Drosophila melanogaster eIF4G1 (Eukaryotic translation initiation factor 4G1, isoform B)

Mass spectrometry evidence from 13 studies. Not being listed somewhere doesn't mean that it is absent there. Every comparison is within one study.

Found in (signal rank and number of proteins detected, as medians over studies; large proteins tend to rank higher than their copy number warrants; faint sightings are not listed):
  midgut	rank 220 of 1400 (2 studies, 210 to 240)
  trachea	rank 160 of 700 (1 study)
  prepupa	rank 770 of 6900 (1 study)
  flight muscle	rank 450 of 2200 (1 study)
  larva	rank 780 of 5100 (2 studies, 770 to 780)
  head	rank 1300 of 5100 (2 studies, 1100 to 1500)
  whole body	rank 1200 of 4300 (2 studies, 810 to 1700)

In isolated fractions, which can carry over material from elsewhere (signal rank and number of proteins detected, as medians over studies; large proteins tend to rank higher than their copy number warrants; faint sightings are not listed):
  Kc167 cells, nucleus	rank 440 of 3600 (1 study)

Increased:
  salm knockdown vs wild type [indirect flight muscles of adult Drosophila melanogaster]: 1.6× (n=2)

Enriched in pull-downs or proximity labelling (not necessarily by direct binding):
  cytosolic V5-TurboID vs lacZ without TurboID [NeutrAvidin pull-downs of biotinylated proteins from fat body of Drosophila melanogaster larvae 0 h after wing imaginal disc ablation]: 3.2× (n=3)
  Sickie co-immunoprecipitation vs mCherry control [co-immunoprecipitates from Drosophila melanogaster tissue]: quantified only in Sickie pull-down (n=3)
  Cmb:GFP with GFP nanobody-TurboID vs flies without Cmb:GFP [streptavidin pull-downs from testes lysates of Drosophila expressing GFP nanobody-TurboID]: 2.5× (n=3)